# Human plasma lipids 4 hours after a gamma-linolenic acid-rich meal versus a control fat meal

Healthy volunteers ate, on separate days of a crossover trial, a test meal made with borage oil, high in gamma-linolenic acid (GLA), and a control meal made with a blend of common vegetable oils. Plasma drawn 4 hours after each meal is compared, with each volunteer tested on several days. GLA is an omega-6 fatty acid that the body can elongate to dihomo-gamma-linolenic acid.

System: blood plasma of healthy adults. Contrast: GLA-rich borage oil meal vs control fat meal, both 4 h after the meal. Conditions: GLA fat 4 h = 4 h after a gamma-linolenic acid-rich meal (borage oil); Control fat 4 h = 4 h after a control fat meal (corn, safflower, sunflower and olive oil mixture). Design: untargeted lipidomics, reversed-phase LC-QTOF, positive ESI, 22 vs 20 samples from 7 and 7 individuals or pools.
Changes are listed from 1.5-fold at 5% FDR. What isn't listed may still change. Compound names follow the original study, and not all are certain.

Of 249 compounds compared, 18 were higher and none lower in “GLA fat 4 h” than in “Control fat 4 h”.

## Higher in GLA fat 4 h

| molecule | fold change | consistent replicates | q |
| --- | --- | --- | --- |
| TG 54:9 | 43x | 22/22 | 0.002 |
| TG 54:8 | 35x | 22/22 | 2e-05 |
| TG 48:6 | 20x | 22/22 | 0.0003 |
| TG 58:4 | 13x | 22/22 | 0.0003 |
| LPC 18:3 | 8.7x | 22/22 | 0.003 |
| TG 60:4 | 7.6x | 22/22 | 0.003 |
| TG 58:5 | 7.2x | 22/22 | 0.005 |
| TG 60:6 | 6.3x | 22/22 | 0.002 |
| TG 52:6 | 5.4x | 22/22 | 0.01 |
| TG 54:7 | 5.2x | 22/22 | 0.006 |
| TG 46:5 | 5x | 22/22 | 0.01 |
| TG 48:5 | 4.7x | 22/22 | 0.02 |
| TG 62:4 | 4.7x | 22/22 | 0.02 |
| TG 60:5 | 4.3x | 22/22 | 0.003 |
| TG 56:10 | 3.4x | 22/22 | 0.005 |
| TG 56:9 | 3x | 22/22 | 0.008 |
| TG 64:3 | 2.7x | 20/22 | 0.03 |
| DG 36:5 | 2.3x | 22/22 | 0.008 |

Polyunsaturated triacylglycerols such as TG 54:9, TG 54:8 and TG 48:6 are strongly higher after the borage oil meal. LPC 18:3 and DG 36:5 also increase, showing that an 18:3 fatty acid is reaching other lipid classes by 4 hours. Whether that 18:3 chain is GLA or alpha-linolenic acid cannot be told from the sum names. The 20–22 samples per group are repeat test days from 7 volunteers, not separate people.